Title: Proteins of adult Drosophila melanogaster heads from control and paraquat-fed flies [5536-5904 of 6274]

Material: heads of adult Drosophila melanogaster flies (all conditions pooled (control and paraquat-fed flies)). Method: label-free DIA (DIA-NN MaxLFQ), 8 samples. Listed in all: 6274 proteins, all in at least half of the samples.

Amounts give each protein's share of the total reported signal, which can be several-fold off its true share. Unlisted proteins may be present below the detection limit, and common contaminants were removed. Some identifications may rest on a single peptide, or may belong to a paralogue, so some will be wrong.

pre-mod(mdg4)-V, Pre-mod(Mdg4)-V, isoform B — 5.6 ppm
Dmel\CG13014, RE09848p — 5.6 ppm
Dmel\CG12301, LD31322p — 5.6 ppm
Cyp6v1, Probable cytochrome P450 6v1 — 5.6 ppm
Dmel\CG14647, BTB domain-containing protein — 5.6 ppm
Dmel\CG33296, Uncharacterized protein, isoform B — 5.5 ppm
Dmel\CG4080, LD02310p — 5.5 ppm
Lamp1, Lysosome-associated membrane glycoprotein 5 — 5.5 ppm
FLASH, FLICE-associated huge protein, isoform A — 5.5 ppm
Dmel\CG42516, LD18062p1 — 5.5 ppm
wit, Receptor protein serine/threonine kinase — 5.5 ppm
Dmel\CG14435, E3 ubiquitin-protein ligase ZNRF1 — 5.5 ppm
per, Period circadian protein — 5.5 ppm
nvy, Nervy, isoform D — 5.5 ppm
Ca-alpha1D, Voltage-dependent calcium channel type D subunit alpha-1 — 5.5 ppm
bys, Bystin — 5.4 ppm
Usp12-46, Ubiquitin carboxyl-terminal hydrolase 12/46 homolog — 5.4 ppm
Dmel\CG1622, Pre-mRNA-splicing factor 38 — 5.4 ppm
Dmel\CG7384, LD46023p — 5.4 ppm
Daxx, Daxx-like protein — 5.4 ppm
kuz, Kuzbanian, isoform A — 5.4 ppm
Dmel\CG6833, RNA exonuclease 4 — 5.4 ppm
CARPA, Carbonic anhydrase-related protein A, isoform B — 5.4 ppm
Atg13, Autophagy-related protein 13 homolog — 5.4 ppm
botv, Exostosin-3 — 5.4 ppm
Dll, Homeotic protein distal-less — 5.4 ppm
Dysb, Dysbindin protein homolog — 5.4 ppm
ash1, Histone-lysine N-methyltransferase ash1 — 5.4 ppm
side-V, Sidestep V, isoform B — 5.4 ppm
EG:8D8.4, EG:8D8.4 protein — 5.3 ppm
cysu, Curly Su — 5.3 ppm
Dmel\CG12560, IP09231p — 5.3 ppm
Dmel\CG9663, GH24286p — 5.3 ppm
pns, Pinstripe, isoform A — 5.3 ppm
Grip75, Gamma-tubulin complex component 4 homolog — 5.3 ppm
MED25, Mediator of RNA polymerase II transcription subunit 25 — 5.3 ppm
gh18008, GH06388p — 5.3 ppm
tra2, Transformer-2 sex-determining protein — 5.3 ppm
Rrp7, LD29822p — 5.3 ppm
Lgr1, LP13728p — 5.3 ppm
Df31, Anon1A4 — 5.3 ppm
spn-F, Protein spindle-F — 5.3 ppm
msl-3, Protein male-specific lethal-3 — 5.3 ppm
Exn, Ephexin, isoform D — 5.3 ppm
spen, Protein split ends — 5.3 ppm
Cda4, Chitin deacetylase-like 4 — 5.3 ppm
Dmel\CG3894, Neuralized-like protein 2 — 5.3 ppm
sowah, Sosondowah, isoform G — 5.3 ppm
dos, Protein daughter of sevenless — 5.3 ppm
Dmel\CG13605, LP20373p — 5.3 ppm
Dmel\CG18641, MIP30168p — 5.3 ppm
beat-IIIb, Beaten path IIIb, isoform D — 5.3 ppm
AAF46535, GH05177p — 5.2 ppm
CG15307, Uncharacterized protein, isoform C — 5.2 ppm
150482_at, GH05104p — 5.2 ppm
Girdin, Girdin, isoform A — 5.2 ppm
frc, UDP-sugar transporter UST74c — 5.2 ppm
IntS9, Integrator complex subunit 9 — 5.2 ppm
RIOK2, Non-specific serine/threonine protein kinase — 5.2 ppm
Dmel\CG34404, FI17904p1 — 5.2 ppm
CG2614, eEF1A lysine and N-terminal methyltransferase homolog — 5.2 ppm
RIOK1, Serine/threonine-protein kinase RIO1 — 5.2 ppm
CG9487, Uncharacterized protein, isoform A — 5.2 ppm
Pex5, Peroxisomal targeting signal 1 receptor — 5.2 ppm
Naa35, N-alpha-acetyltransferase 35, NatC auxiliary subunit homolog — 5.2 ppm
Stard7, LD05321p — 5.2 ppm
X11L, X11L, isoform F — 5.2 ppm
NEST:bs36c04, polynucleotide adenylyltransferase — 5.2 ppm
Rgp1, Uncharacterized protein, isoform D — 5.1 ppm
Gagr, GH08429p — 5.1 ppm
UBL3, LD03728p — 5.1 ppm
Ror, Tyrosine-protein kinase transmembrane receptor Ror — 5.1 ppm
sqa, Spaghetti-squash activator, isoform C — 5.1 ppm
Dmel\CG11122, C2H2-type domain-containing protein — 5.1 ppm
FBgn0053978, Uncharacterized protein, isoform C — 5.1 ppm
Dmel\CG3594, FI01540p — 5.1 ppm
FBgn0035611, Uncharacterized protein, isoform A — 5.1 ppm
dnk, Deoxynucleoside kinase — 5.1 ppm
Dmel\CG9098, Uncharacterized protein, isoform A — 5.1 ppm
Cpr47Eg, Cuticular protein 47Eg — 5.1 ppm
Spn77Bb, Serpin 77Bb — 5.1 ppm
Nf-YA, Nuclear transcription factor Y subunit — 5.1 ppm
Ugt37B1, RE52038p — 5.1 ppm
lmgB, AT07979p2 — 5.1 ppm
dpr11, Defective proboscis extension response 11, isoform B — 5.1 ppm
Tcs1, Threonylcarbamoyl-AMP synthase — 5.1 ppm
IntS15, Integrator complex subunit 15 — 5.1 ppm
Dmel\CG13133, IP07647p — 5 ppm
Pde11, Dual 3',5'-cyclic-AMP and -GMP phosphodiesterase 11 — 5 ppm
EloA, Transcription elongation factor B polypeptide 3 — 5 ppm
Dmel\CG4676, Palmitoyltransferase — 5 ppm
Usp20-33, Ubiquitin carboxyl-terminal hydrolase — 5 ppm
CG13926, Protein OPI10 homolog — 5 ppm
DCX-EMAP, Echinoderm microtubule-associated protein-like CG42247 — 5 ppm
spn-A, DNA repair protein Rad51 homolog — 5 ppm
pcx, Protein pecanex — 5 ppm
FucTB, Alpha-(1,3)-fucosyltransferase B — 5 ppm
Xpd, General transcription and DNA repair factor IIH helicase subunit XPD — 5 ppm
Fsn, F-box/SPRY domain-containing protein 1 — 5 ppm
Dmel\CG8097, RE16047p — 5 ppm
Dmel\CG7565, FI19480p1 — 5 ppm
fs(2)ltoPP43, Probable RNA polymerase II nuclear localization protein SLC7A6OS — 5 ppm
Dmel\CG7183, GH11784p — 5 ppm
Diap2, Death-associated inhibitor of apoptosis 2 — 5 ppm
CG5584, MIP05773p — 5 ppm
CG5100, LD41948p — 5 ppm
Dmel\CG7519, RE39629p — 5 ppm
Dmel\CG13794, IP11961p — 5 ppm
DIP-epsilon, Dpr-interacting protein epsilon — 5 ppm
Dmel\CG30195, GEO07239p1 — 5 ppm
Dmel\CG15279, Transporter — 5 ppm
SmydA-1, GH11294p — 5 ppm
Snx16, SD19533p — 5 ppm
Dmel\CG10979, LD10772p — 5 ppm
Cdk8, Cyclin-dependent kinase 8 — 4.9 ppm
xmas, Protein xmas — 4.9 ppm
Coq2, 4-hydroxybenzoate polyprenyltransferase, mitochondrial — 4.9 ppm
Arp5, Actin-related protein 5 — 4.9 ppm
Dmel\CG11892, GH09761p — 4.9 ppm
WUN-like, GH04282p — 4.9 ppm
Vps33B, Vacuolar protein sorting 33B — 4.9 ppm
Sp212, Serine-peptidase 212 — 4.9 ppm
MFS15, Putative inorganic phosphate cotransporter — 4.9 ppm
Es2, Splicing factor ESS-2 homolog — 4.9 ppm
Pxn, Peroxidasin — 4.9 ppm
mrt, Martik, isoform A — 4.9 ppm
nero, Deoxyhypusine hydroxylase — 4.9 ppm
Dmel\CG5292, RE41712p — 4.9 ppm
Dmel\CG12911, Uncharacterized protein, isoform D — 4.9 ppm
wfs1, Wolframin — 4.9 ppm
Mpp6, GEO07784p1 — 4.9 ppm
Dmel\CG4360, Uncharacterized protein, isoform A — 4.9 ppm
coil, Coilin — 4.9 ppm
klar, Klarsicht, isoform E — 4.9 ppm
Dmel\CG12868, IP04230p — 4.9 ppm
Dmel\CG8569, LD16826p — 4.8 ppm
Rnf146, E3 ubiquitin-protein ligase — 4.8 ppm
thw, Thawb — 4.8 ppm
Myt1, Membrane-associated tyrosine- and threonine-specific cdc2-inhibitory kinase — 4.8 ppm
Dmel\CG6695, SD06668p — 4.8 ppm
Dmel\CG17684, Uncharacterized protein, isoform C — 4.8 ppm
app, Palmitoyltransferase app — 4.8 ppm
form3, Formin 3, isoform B — 4.8 ppm
l(2)09851, Lethal (2) 09851, isoform A — 4.8 ppm
Dmel\CG4393, IP14385p — 4.8 ppm
MED7, Mediator of RNA polymerase II transcription subunit 7 — 4.8 ppm
MED15, Mediator of RNA polymerase II transcription subunit 15 — 4.8 ppm
BcDNA:GH08773, FI07620p — 4.8 ppm
Sema2a, Semaphorin-2A — 4.8 ppm
GstD11, Glutathione S transferase D11, isoform B — 4.7 ppm
Cpr76Bb, Cuticular protein 76Bb — 4.7 ppm
side, Sidestep, isoform C — 4.7 ppm
Dmel\CG12909, CG12909 protein — 4.7 ppm
CG6982, Uncharacterized protein, isoform D — 4.7 ppm
InR, Insulin-like receptor — 4.7 ppm
KCNQ, KCNQ potassium channel, isoform F — 4.7 ppm
bin3, 7SK snRNA methylphosphate capping enzyme bin3 — 4.7 ppm
MED20, Mediator of RNA polymerase II transcription subunit 20 — 4.7 ppm
Obp56a, General odorant-binding protein 56a — 4.7 ppm
Hnf4, Transcription factor HNF-4 homolog — 4.6 ppm
Dmel\CG10175, carboxylesterase — 4.6 ppm
Su(var)3-3, Possible lysine-specific histone demethylase 1 — 4.6 ppm
Dmel\CG17982, FI06457p — 4.6 ppm
rno, PHD finger protein rhinoceros — 4.6 ppm
Cfp1, CXXC-type zinc finger protein 1 — 4.6 ppm
Dmel\CG4230, Uncharacterized protein, isoform C — 4.6 ppm
phtf, Protein phtf — 4.6 ppm
Dmel\CG11839, ZNF380 coiled-coil domain-containing protein — 4.6 ppm
Polr3F, DNA-directed RNA polymerase III subunit RPC6 — 4.6 ppm
kug, Fat-like cadherin-related tumor suppressor homolog — 4.6 ppm
Atac3, Ada2a-containing complex component 3, isoform D — 4.6 ppm
Mgat1, Alpha1,3-mannose beta1,2-N-acetylglucosaminyltransferase 1 — 4.6 ppm
Apc, APC-like, isoform A — 4.6 ppm
prel, Protein preli-like — 4.6 ppm
Buffy, AT16536p — 4.6 ppm
Dmel\CG16890, Uncharacterized protein, isoform A — 4.6 ppm
BG:DS03192.2, Uncharacterized protein, isoform B — 4.6 ppm
Dmel\CG4404, FI04833p — 4.6 ppm
Fadd, Fas-associated death domain protein — 4.6 ppm
Cyt-c-d, Cytochrome c-1 — 4.6 ppm
chrb, Protein charybde — 4.6 ppm
GalT1, Hexosyltransferase — 4.5 ppm
Dmel\CG14483, GEO10187p1 — 4.5 ppm
Pldn, Biogenesis of lysosome-related organelles complex 1 subunit 6 — 4.5 ppm
Qsox2, Sulfhydryl oxidase — 4.5 ppm
Obp83g, GEO07581p1 — 4.5 ppm
Frmd5, FI22325p1 — 4.5 ppm
Tbce, Tubulin-specific chaperone E — 4.5 ppm
Dmel\CG14881, Uncharacterized protein, isoform A — 4.5 ppm
GABA-B-R3, Metabotropic GABA-B receptor subtype 3, isoform A — 4.5 ppm
ptch, 28S rRNA (uridine-N(3))-methyltransferase — 4.5 ppm
sli, Protein slit — 4.5 ppm
ena, Protein enabled — 4.5 ppm
GalT4, LD29807p — 4.5 ppm
FMRFa, FMRFamide-related peptides — 4.5 ppm
Trf4-1, Non-canonical poly(A) RNA polymerase protein Trf4-1 — 4.5 ppm
RnrL, Ribonucleoside-diphosphate reductase large subunit — 4.5 ppm
yellow-d, GH10609p — 4.5 ppm
GH20028p, NFX1-type zinc finger-containing protein 1 — 4.5 ppm
anon-EST:Posey170, Uncharacterized protein, isoform E — 4.5 ppm
Set2, Histone-lysine N-methyltransferase Set2 — 4.5 ppm
Dmel\CG4238, HECT-type E3 ubiquitin transferase — 4.5 ppm
CG15675, IP15503p1 — 4.5 ppm
crol, CROL ALPHA — 4.5 ppm
Mat89Ba, Nucleolar protein 6 — 4.5 ppm
angel, Protein angel — 4.5 ppm
Dmel\CG14764, LD39211p — 4.4 ppm
Dmel\CG7985, Hexosaminidase D — 4.4 ppm
Dmel\CG7402, Sulfatase domain-containing protein — 4.4 ppm
Vti1b, FI17308p1 — 4.4 ppm
Mondo, LD38259p — 4.4 ppm
Dmel\CG10339, COesterase domain-containing protein — 4.4 ppm
neat, LD38576p — 4.4 ppm
Wdr24, GATOR2 complex protein Wdr24 — 4.4 ppm
CG17486, Asparagine synthetase domain-containing protein CG17486 — 4.4 ppm
oaf, Out at first protein — 4.4 ppm
Dmel\CG15744, Remoulade — 4.4 ppm
Gfrl, Glial cell line-derived neurotrophic family receptor-like, isoform E — 4.4 ppm
l(2)10685, NOL1/NOP2/Sun domain family member 4 — 4.4 ppm
pira, FI06413p — 4.4 ppm
Rhau, RNA helicase — 4.4 ppm
Dbp21E2, RNA helicase — 4.4 ppm
PolG1, DNA polymerase subunit gamma-1, mitochondrial — 4.4 ppm
MED18, Mediator of RNA polymerase II transcription subunit 18 — 4.4 ppm
Mef2, Myocyte-specific enhancer factor 2 — 4.4 ppm
CG13770, FI18525p1 — 4.4 ppm
cactin, Splicing factor Cactin — 4.3 ppm
Atg14, Autophagy-related 14 — 4.3 ppm
Cht5, Chitinase 5 — 4.3 ppm
Ctu2, Cytoplasmic tRNA 2-thiolation protein 2 — 4.3 ppm
dac, Dachshund, isoform B — 4.3 ppm
Dmel\CG7518, Uncharacterized protein, isoform H — 4.3 ppm
Dmel\CG14650, LD26442p — 4.3 ppm
CG31554, Uncharacterized protein, isoform G — 4.3 ppm
Drep4, DNAation factor-related protein 4 — 4.3 ppm
CycH, Cyclin-H — 4.3 ppm
Dmel\CG1965, LD29489p — 4.3 ppm
Papst2, Adenosine 3'-phospho 5'-phosphosulfate transporter 2 — 4.3 ppm
ssp6, Short spindle 6, isoform A — 4.3 ppm
Prp16, RNA helicase — 4.3 ppm
z, Regulatory protein zeste — 4.3 ppm
Dmel\CG3744, Uncharacterized protein, isoform D — 4.2 ppm
lectin-24Db, HL05328p — 4.2 ppm
hang, Zinc finger protein hangover — 4.2 ppm
Dcr-1, Endoribonuclease Dcr-1 — 4.2 ppm
Dmel\CG2924, LD28546p — 4.2 ppm
Fic, Protein adenylyltransferase Fic — 4.2 ppm
CG13923, AT01075p — 4.2 ppm
Fgop2, FGFR1 oncogene partner 2 homolog — 4.2 ppm
Sgf29, SAGA-associated factor 29kDa — 4.2 ppm
CG15774, FI04818p — 4.2 ppm
BEST:LD39762, LD41638p — 4.2 ppm
Dmel\CG1146, GH12037p — 4.2 ppm
CT35580, LD10349p — 4.2 ppm
Spn43Ad, RE27547p — 4.2 ppm
dpr9, Defective proboscis extension response 9, isoform A — 4.2 ppm
Mys45A, Protein SDA1 homolog — 4.2 ppm
smal, Smoke alarm, isoform D — 4.1 ppm
CT26106, Uncharacterized protein, isoform B — 4.1 ppm
Pgant35A, Polypeptide N-acetylgalactosaminyltransferase 35A — 4.1 ppm
Nprl3, GATOR complex protein NPRL3 — 4.1 ppm
CG11008, Uncharacterized protein, isoform A — 4.1 ppm
beat-Ic, Beaten path Ic — 4.1 ppm
Drep1, DNAation factor-related protein 1, isoform B — 4.1 ppm
Dmel\CG32708, Activator of basal transcription 1 — 4.1 ppm
Nkap, NF-kappa-B-activating protein — 4.1 ppm
Aven, Apoptosis and caspase activation inhibitor, isoform A — 4.1 ppm
CG16828, Uncharacterized protein, isoform C — 4.1 ppm
SMSr, Ceramide phosphoethanolamine synthase — 4.1 ppm
rswl, Mitochondrial ribonuclease P protein 1 homolog — 4.1 ppm
Dmel\CG12012, Brain protein I3 — 4.1 ppm
Su(var)2-HP2, Su(Var)2-HP2, isoform A — 4.1 ppm
EG:BACN32G11.2, EG:BACN32G11.2 protein — 4.1 ppm
Pyroxd1, Pyridine nucleotide-disulfide oxidoreductase domain-containing protein 1 — 4.1 ppm
amd, 3,4-dihydroxyphenylacetaldehyde synthase — 4 ppm
jub, LIM domain-containing protein jub — 4 ppm
Dmel\CG12325, LD10780p — 4 ppm
Cox10, Heme O synthase — 4 ppm
5-HT7, 5-hydroxytryptamine receptor 1 — 4 ppm
Pex10, RING-type E3 ubiquitin transferase — 4 ppm
Dmel\CG15506, Uncharacterized protein — 4 ppm
Dmel\CG13003, Uncharacterized protein, isoform B — 4 ppm
Sdr, FI18055p1 — 4 ppm
Octbeta3R, Octopamine receptor beta-3R — 4 ppm
bbx, Bobby sox — 4 ppm
dmIP6K, Kinase — 4 ppm
Nost, Nostrin, isoform H — 4 ppm
Dmel\CG12236, FI01104p — 3.9 ppm
G9a, G9a, isoform B — 3.9 ppm
coa8, COA8 family protein CG14806, mitochondrial — 3.9 ppm
Dmel\CG4896, Uncharacterized protein, isoform D — 3.9 ppm
Dmel\CG9003, Uncharacterized protein, isoform B — 3.9 ppm
Dmel\CG6106, Allantoinase — 3.9 ppm
DNAlig4, DNA ligase 4 — 3.9 ppm
Dmel\CG9300, Nucleolar protein 11 — 3.9 ppm
Set1, Histone-lysine N-methyltransferase SETD1 — 3.9 ppm
Toll-7, Toll-like receptor 7 — 3.9 ppm
Prp18, PRP18 homolog — 3.9 ppm
l(1)G0469, Lethal (1) G0469, isoform C — 3.9 ppm
raskol, Ras GTPase-activating protein raskol — 3.9 ppm
Dmel\CG10984, Uncharacterized protein, isoform B — 3.9 ppm
Ugalt, EG:100G10.5 protein — 3.9 ppm
c-SPH166, GH08193p — 3.9 ppm
Sdhaf3, Succinate dehydrogenase assembly factor 3, mitochondrial — 3.9 ppm
Dmel\CG7728, LD38375p — 3.9 ppm
Dmel\CG5160, RAS-like family 11 member A — 3.9 ppm
dao, Down and out, isoform A — 3.8 ppm
Ebp, Ejaculatory bulb-specific protein 1 — 3.8 ppm
Tsp47F, Tetraspanin — 3.8 ppm
Dmel\CG32547, Uncharacterized protein, isoform C — 3.8 ppm
Nha2, Na[+]/H[+] hydrogen antiporter 2, isoform B — 3.8 ppm
CycT, Cyclin-T — 3.8 ppm
Sik3, Non-specific serine/threonine protein kinase — 3.8 ppm
wun, Putative phosphatidate phosphatase — 3.8 ppm
Atg2, Autophagy-related 2, isoform A — 3.8 ppm
Dmel\CG10195, RE56218p — 3.8 ppm
PR72, MIP22305p — 3.8 ppm
CG13812, Uncharacterized protein, isoform C — 3.8 ppm
Dmel\CG15141, LD24839p — 3.8 ppm
Rubicon, Rubicon, isoform A — 3.8 ppm
tok, Protein tolkin — 3.8 ppm
tai, Taiman, isoform G — 3.8 ppm
Dmel\CG13390, Mitochondrial ribosome-associated GTPase 2 — 3.8 ppm
Btk, Tyrosine-protein kinase Btk — 3.8 ppm
cdi, Center divider, isoform A — 3.8 ppm
mthl3, Probable G-protein coupled receptor Mth-like 3 — 3.8 ppm
BEST:LD29336, CG8326-PA — 3.8 ppm
65K, RRM domain-containing protein — 3.8 ppm
cmtr2, Cap-specific mRNA (nucleoside-2'-O-)-methyltransferase 2 — 3.8 ppm
Dmel\CG13367, EG:115C2.8 protein — 3.8 ppm
l(3)05822, LD44138p — 3.7 ppm
kay, Transcription factor kayak, isoforms A/B/F — 3.7 ppm
ksr, AT08303p — 3.7 ppm
Dmel\CG33181, Uncharacterized protein, isoform C — 3.7 ppm
cic, Putative transcription factor capicua — 3.7 ppm
dbo, Kelch-like protein diablo — 3.7 ppm
Dmel\CG17002, LD41464p — 3.7 ppm
Dora, Zinc finger SWIM domain-containing protein 8 homolog — 3.7 ppm
Start1, Steroidogenic acute regulatory protein-like — 3.7 ppm
CG14722, WD repeat-containing protein 55 homolog — 3.7 ppm
Dmel\CG13627, FI21478p1 — 3.7 ppm
Dredd, Caspase-8 — 3.7 ppm
Obp99a, General odorant-binding protein 99a — 3.7 ppm
Axn, Axin — 3.7 ppm
Gcn5, Histone acetyltransferase — 3.7 ppm
Dmel\CG5116, FI04601p — 3.7 ppm
Dbp73D, Probable ATP-dependent RNA helicase Dbp73D — 3.7 ppm
BOD1, Biorientation defective 1, isoform E — 3.7 ppm
Dmel\CG3651, GH15431p — 3.7 ppm
Dmel\CG9447, Acyl_transf_3 domain-containing protein — 3.6 ppm
GatC, Glutamyl-tRNA(Gln) amidotransferase subunit C, mitochondrial — 3.6 ppm
Dmel\CG16799, lysozyme — 3.6 ppm
Wdr92, IP21091p — 3.6 ppm
Cht7, Chitinase 7 — 3.6 ppm
GH25970, Uncharacterized protein, isoform D — 3.6 ppm
Mnt, Mnt, isoform I — 3.6 ppm
RecQ5, DNA helicase — 3.6 ppm
IntS14, Integrator complex subunit 14 — 3.6 ppm
RASSF8, GH01133p — 3.6 ppm
chif, Protein chiffon — 3.6 ppm
fz2, Frizzled-2 — 3.6 ppm
Dmel\CG10914, RE23670p — 3.6 ppm
Dmel\CG9519, GH23626p — 3.6 ppm
Rtca, RNA 3'-terminal phosphate cyclase — 3.6 ppm
Nsun6, FI01826p — 3.6 ppm
Dmel\CG8008, Uncharacterized protein, isoform B — 3.6 ppm
ade3, SUZ domain-containing protein 1 — 3.6 ppm
Dyro, Dpt-YFP repressor by overexpression, isoform D — 3.6 ppm
DCP2, Decapping protein 2, isoform E — 3.6 ppm